# Protein content of collagen type II peptide-specific CD4+ T cells sorted from mouse draining lymph nodes (rows 1–401 of 4015)

CD4+ T cells that recognize a galactosylated peptide of collagen type II bound to the mouse MHC class II molecule Aq were sorted with a peptide–MHC tetramer from draining lymph nodes of HCQ3 transgenic mice. The mice had been immunized with collagen type II in complete Freund's adjuvant, the standard collagen-induced arthritis model of rheumatoid arthritis. Some of the mice were also treated with Aq-galCOL2, a soluble MHC class II–peptide complex given as a tolerizing vaccine, so this profile combines cells from treated and untreated animals.

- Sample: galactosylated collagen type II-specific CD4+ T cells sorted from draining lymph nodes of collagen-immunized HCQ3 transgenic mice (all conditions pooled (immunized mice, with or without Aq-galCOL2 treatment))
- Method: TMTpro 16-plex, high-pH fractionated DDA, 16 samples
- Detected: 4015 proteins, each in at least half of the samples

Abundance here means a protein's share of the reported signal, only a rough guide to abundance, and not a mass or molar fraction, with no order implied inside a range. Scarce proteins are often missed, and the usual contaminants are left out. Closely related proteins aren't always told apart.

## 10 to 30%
- Actb [P60710]

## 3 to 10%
- H2bc4/H2bc18/H2bc9/… [Q6ZWY9]
- H4c1 [P62806]

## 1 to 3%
- H1-3 [P43277]

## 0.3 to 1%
- Atp5f1a [Q03265]
- Coro1a [O89053]
- Eef1a1 [P10126]
- Eef2 [P58252]
- Flna [Q8BTM8]
- Gapdh [P16858]
- H3c1 [P68433]
- Hist1h2af/Hist1h2ap/Hist1h2ao/… [Q8CGP5]
- Hnrnpa2b1 [O88569]
- Hspa8 [P63017]
- Lcp1 [Q61233]
- Msn [P26041]
- Myh9 [Q8VDD5]
- Ncl [P09405]
- Rps8 [P62242]
- Slc25a5 [P51881]
- Tln1 [P26039]

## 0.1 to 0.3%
- Aco2 [Q99KI0]
- Actn1 [Q7TPR4]
- Actn4 [P57780]
- Ahcy [P50247]
- Akr1b1 [P45376]
- Anxa6 [F8WIT2]
- Arhgdib [Q61599]
- Arhgef1 [Q61210]
- Atp5f1b [P56480]
- Cap1 [P40124]
- Capzb [A2AMW0]
- Cct4 [P80315]
- Cct7 [P80313]
- Cct8 [P42932]
- Cfl1 [P18760]
- Cltc [Q68FD5]
- Cotl1 [Q9CQI6]
- Crip1 [P63254]
- Cs [Q9CZU6]
- Ddx5 [Q61656]
- Dhx9 [E9QNN1]
- Dync1h1 [Q9JHU4]
- Eif4a3 [Q91VC3]
- Eno1 [P17182]
- Ezr [P26040]
- Gimap4 [Q99JY3]
- Gpi [P06745]
- H1-2 [P15864]
- Hadha [Q8BMS1]
- Hcfc1 [Q61191]
- Hmgb1 [P63158]
- Hmgb2 [P30681]
- Hnrnpa0 [Q9CX86]
- Hnrnpa3 [Q8BG05]
- Hnrnpc [Q9Z204]
- Hnrnpk [P61979]
- Hnrnpl [Q8R081]
- Hnrnpm [Q9D0E1]
- Hnrnpu [Q8VEK3]
- Hp1bp3 [Q3TEA8]
- Hsp90aa1 [P07901]
- Hsp90ab1 [P11499]
- Hspa4 [Q61316]
- Hspa5 [P20029]
- Hspa9 [P38647]
- Hspd1 [P63038]
- Iqgap1 [Q9JKF1]
- Lbr [Q3U9G9]
- Ldha [P06151]
- Lmnb1 [P14733]
- Mdh2 [P08249]
- Mif [P34884]
- Nme2 [Q01768]
- Nono [Q99K48]
- Numa1 [E9Q7G0]
- P4hb [P09103]
- Park7 [Q99LX0]
- Pdia3 [P27773]
- Pgk1 [P09411]
- Pkm [P52480]
- Plec [Q9QXS1]
- Ppia [P17742]
- Prpf8 [Q99PV0]
- Psme1 [P97371]
- Ptpn6 [P29351]
- Ptprc [P06800]
- Rpl18 [P35980]
- Rpl3 [P27659]
- Rpl32 [P62911]
- Rpl35a [O55142]
- Rpl6 [P47911]
- Rps10 [A0A3B2W864]
- Rps2 [P25444]
- Rps27a/Uba52/Ubb/… [P62983]
- Rps3 [P62908]
- Rps3a [P97351]
- Sfpq [Q8VIJ6]
- Smarca5 [Q91ZW3]
- Snrnp200 [Q6P4T2]
- Sptan1 [P16546]
- Sptbn1 [Q62261]
- Ssb [P32067]
- Sub1 [P11031]
- Taldo1 [Q93092]
- Tcof1 [O08784]
- Thrap3 [Q569Z6]
- Tkt [P40142]
- Top2b [Q64511]
- Tpr [F6ZDS4]
- Tuba4a [P68368]
- Tubb4b/Tubb4a [P68372]
- Uba1 [Q02053]
- Vcp [Q01853]
- Vim [P20152]
- Wdr1 [O88342]
- Ywhaz [P63101]

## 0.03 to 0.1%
- Acaa2 [Q8BWT1]
- Acadl [P51174]
- Acat1 [Q8QZT1]
- Acin1 [Q9JIX8]
- Acly [Q91V92]
- Actc1/Acta1/Acta2/… [P68033]
- Actr2 [P61161]
- Actr3 [Q99JY9]
- Adh5 [P28474]
- Ahnak [E9Q616]
- Ak2 [Q9WTP6]
- Aldh2 [P47738]
- Aldh9a1 [Q9JLJ2]
- Aldoa [P05064]
- Alyref [O08583]
- Anp32a [O35381]
- Anxa2 [P07356]
- Anxa5 [P48036]
- Ap1b1 [O35643]
- Api5 [O35841]
- Arhgap45 [Q3TBD2]
- Arpc1b [Q9WV32]
- Arpc2 [Q9CVB6]
- Ass1 [P16460]
- Atic [Q9CWJ9]
- Atp1a1 [Q8VDN2]
- Atp5f1e [P56382]
- Baz1b [Q9Z277]
- Bin2 [D3Z6Q9]
- Blmh [Q8R016]
- Calr [P14211]
- Cand1 [Q6ZQ38]
- Canx [P35564]
- Capn1 [O35350]
- Capza1 [P47753]
- Cat [P24270]
- Cbx3 [P23198]
- Ccar2 [Q8VDP4]
- Cct2 [P80314]
- Cct3 [P80318]
- Cct5 [P80316]
- Cct6a [P80317]
- Cd4 [P06332]
- Chd4 [Q6PDQ2]
- Clic1 [Q9Z1Q5]
- Cnn2 [Q08093]
- Copa [Q8CIE6]
- Coro7 [Q9D2V7]
- Cox4i1 [P19783]
- Cox6c [Q9CPQ1]
- Cse1l [Q9ERK4]
- Dars1 [Q922B2]
- Ddb1 [Q3U1J4]
- Ddx21 [Q9JIK5]
- Ddx39a [Q8VDW0]
- Ddx46 [Q569Z5]
- Dhx15 [O35286]
- Diaph1 [O08808]
- Dld [O08749]
- Dlst [Q9D2G2]
- Dock2 [Q8C3J5]
- Dock8 [Q8C147]
- Dpp3 [Q99KK7]
- Dpysl2 [O08553]
- Eftud2 [O08810]
- Eif2s3x [Q9Z0N1]
- Eif3a [P23116]
- Eif3c [Q8R1B4]
- Eif4a1 [P60843]
- Eif4g1 [Q6NZJ6]
- Elavl1 [P70372]
- Elmo1 [Q8BPU7]
- Ephx1 [Q9D379]
- Eprs1 [Q8CGC7]
- Esyt1 [Q3U7R1]
- Etfa [Q99LC5]
- Fasn [P19096]
- Fen1 [P39749]
- Fh [P97807]
- Fmnl1 [Q9JL26]
- Fus [P56959]
- Fyb1 [O35601]
- G3bp1 [P97855]
- G6pdx [Q00612]
- Gart [Q64737]
- Gdi2 [Q61598]
- Git2 [Q9JLQ2]
- Glud1 [P26443]
- Got2 [P05202]
- Gspt1 [Q8R050]
- Gstp1/Gstp2 [P19157]
- H1-1 [P43275]
- H1-5 [P43276]
- Hadhb [Q99JY0]
- Hba [P01942]
- Hbb-bs [A8DUK4]
- Hcls1 [P49710]
- Hk1 [P17710]
- Hmgn2 [P09602]
- Hnrnpa1 [P49312]
- Hnrnpab [Q99020]
- Hnrnpd [Q60668]
- Hnrnpf [Q9Z2X1]
- Hnrnph1 [O35737]
- Hnrnpul2 [Q00PI9]
- Hsp90b1 [P08113]
- Hspe1 [Q64433]
- Idh2 [P54071]
- Idh3a [Q9D6R2]
- Il16 [O54824]
- Immt [Q8CAQ8]
- Ipo5 [Q8BKC5]
- Itgal [P24063]
- Itgb2 [P11835]
- Ivd [Q9JHI5]
- Jup [Q02257]
- Kars1 [Q99MN1]
- Khsrp [Q3U0V1]
- Kpnb1 [P70168]
- Lasp1 [Q61792]
- Letm1 [Q9Z2I0]
- Limd2 [Q8BGB5]
- Lmna [P48678]
- Lmnb2 [P21619]
- Lrpprc [Q6PB66]
- Lsp1 [P19973]
- Lta4h [P24527]
- Macroh2a1 [Q9QZQ8]
- Matr3 [Q8K310]
- Mcm3 [P25206]
- Mcm4 [P49717]
- Mcm6 [P97311]
- Mdh1 [P14152]
- Mta2 [Q9R190]
- Mthfd1 [Q922D8]
- Mthfd1l [Q3V3R1]
- Mybbp1a [Q7TPV4]
- Myl12b/Myl9 [Q3THE2]
- Myo1g [Q5SUA5]
- Nans [Q99J77]
- Ndufs1 [Q91VD9]
- Nherf1 [P70441]
- Nop56 [Q9D6Z1]
- Npm1 [Q61937]
- Nsf [P46460]
- Nsun2 [Q1HFZ0]
- Nup210 [Q9QY81]
- Ogdh [Q60597]
- Pa2g4 [P50580]
- Pabpc1 [P29341]
- Parp1 [P11103]
- Pcbp1 [P60335]
- Pcna [P17918]
- Pdcd4 [Q61823]
- Pdcd6ip [Q9WU78]
- Pdha1 [P35486]
- Pdia4 [P08003]
- Pds5b [Q4VA53]
- Pfas [Q5SUR0]
- Pfn1 [P62962]
- Pgam1 [Q9DBJ1]
- Pgd [Q9DCD0]
- Phb2 [O35129]
- Phgdh [Q61753]
- Pip5k1c/Pip5k1b/Pip5k1a [O70161]
- Polr2a [P08775]
- Ppa1 [Q9D819]
- Ppib [P24369]
- Ppif [Q99KR7]
- Ppp1cc [P63087]
- Ppp2r1a [Q76MZ3]
- Prdx1 [P35700]
- Prdx2 [Q61171]
- Prdx5 [P99029]
- Prep [Q9QUR6]
- Prpf19 [Q99KP6]
- Psip1 [Q99JF8]
- Psma3 [O70435]
- Psma4 [Q9R1P0]
- Psma6 [Q9QUM9]
- Psma7 [Q9Z2U0]
- Psmb2 [Q9R1P3]
- Psmb8 [P28063]
- Psmd1 [Q3TXS7]
- Psmd3 [P14685]
- Ptbp1 [P17225]
- Pyhin1/Ifi214 [Q8BV49]
- Rack1 [P68040]
- Raly [Q64012]
- Ran/Rasl2-9 [P62827]
- Ranbp2 [Q9ERU9]
- Rap1a [P62835]
- Rars1 [Q9D0I9]
- Rasal3 [Q8C2K5]
- Rbbp4 [Q60972]
- Rbm14 [Q8C2Q3]
- Rbmxl1 [Q91VM5]
- Rcc2 [Q8BK67]
- Rdx [P26043]
- Rhoa/Rhoc [Q9QUI0]
- Rpl10/Rpl10l [Q6ZWV3]
- Rpl10a [P53026]
- Rpl11 [Q9CXW4]
- Rpl12 [P35979]
- Rpl13a [P19253]
- Rpl14 [Q9CR57]
- Rpl15 [Q9CZM2]
- Rpl18a [P62717]
- Rpl19 [P84099]
- Rpl24 [Q8BP67]
- Rpl26 [P61255]
- Rpl27a [P14115]
- Rpl28 [P41105]
- Rpl4 [Q9D8E6]
- Rpl5 [P47962]
- Rpl7 [P14148]
- Rpl8 [P62918]
- Rpn1 [Q91YQ5]
- Rps13 [P62301]
- Rps16 [P14131]
- Rps17 [P63276]
- Rps18 [P62270]
- Rps19 [Q9CZX8]
- Rps23 [P62267]
- Rps4x [P62702]
- Rps5 [P97461]
- Rps7 [P62082]
- Rps9 [Q6ZWN5]
- Ruvbl2 [Q9WTM5]
- Sae1 [Q9R1T2]
- Samhd1 [Q60710]
- Sars1 [P26638]
- Satb1 [Q60611]
- Sdha [Q8K2B3]
- Septin7 [O55131]
- Septin9 [Q80UG5]
- Set [Q9EQU5]
- Sf3b1 [Q99NB9]
- Sf3b2 [Q3UJB0]
- Sf3b3 [Q921M3]
- Sh3kbp1 [Q8R550]
- Slc25a11 [Q9CR62]
- Slc25a12 [Q8BH59]
- Slc25a3 [Q8VEM8]
- Sltm [Q8CH25]
- Smap [Q9R0P4]
- Smarcc2 [Q6PDG5]
- Smc1a [Q9CU62]
- Smc3 [Q9CW03]
- Smchd1 [Q6P5D8]
- Snd1 [Q78PY7]
- Snrpa1 [P57784]
- Sod1 [P08228]
- Sp100 [O35892]
- Srrt [Q99MR6]
- Srsf1 [Q6PDM2]
- Srsf4 [Q8VE97]
- Ssrp1 [Q08943]
- Stip1 [Q60864]
- Stk10 [O55098]
- Stk4 [Q9JI11]
- Suclg2 [Q9Z2I8]
- Supt16h [Q920B9]
- Syncrip [Q7TMK9]
- Themis [Q8BGW0]
- Tmpo [Q61029]
- Top1 [Q04750]
- Tpi1 [P17751]
- Tpm3 [P21107]
- Tra2b [P62996]
- Trbv13-3 [P04213]
- Trim28 [Q62318]
- Tufm [Q8BFR5]
- Txn [P10639]
- Ube2i [P63280]
- Ubtf [P25976]
- Uggt1 [Q6P5E4]
- Uqcrc1 [Q9CZ13]
- Vapa [Q9WV55]
- Vdac1 [Q60932]
- Vdac2 [Q60930]
- Xpo1 [Q6P5F9]
- Yars1 [Q91WQ3]
- Zap70 [P43404]

Leukocyte proteins rank high, including the pan-leukocyte phosphatase CD45 (Ptprc), coronin-1A, plastin-2 and Rho GDP-dissociation inhibitor 2, which fits sorted lymphocytes. Histones and other nuclear proteins are prominent, as is usual for lymphocytes, which have little cytoplasm. The T cell receptor signalling kinase PKC-theta (Prkcq) is detected at a much lower level.